GSTA3 (Glutathione S-transferase A3), Homo sapiens

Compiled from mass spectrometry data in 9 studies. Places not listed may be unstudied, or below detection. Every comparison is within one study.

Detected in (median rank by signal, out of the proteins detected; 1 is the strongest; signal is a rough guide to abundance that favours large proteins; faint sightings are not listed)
• semen; rank 990 of 1800 (1 study)
• hepatocytes; rank 2100 of 4800 (2 studies, 1400 to 2900)
• adrenal gland; rank 2700 of 6300 (1 study)
• CD4+CCR6+ T cells; rank 3200 of 5000 (1 study)
• OVCAR-8 cells; rank 4200 of 6600 (1 study)

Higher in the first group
• E14 (1 µM, 18 h) vs DMSO, in human MM.1S multiple myeloma cells: 1.5× (n=4)
• Sertoli cell only syndrome vs obstructive azoospermia with normal spermatogenesis, in formalin-fixed paraffin-embedded testis biopsies from men with azoospermia: 7× (n=9)

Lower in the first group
• hepatocellular carcinoma tumor vs adjacent non-tumorous liver, in immune cell-depleted cell pellets (tumor, hepatocyte and stromal cells) from liver tissue of patients with hepatocellular carcinoma: 9.2× (n=29)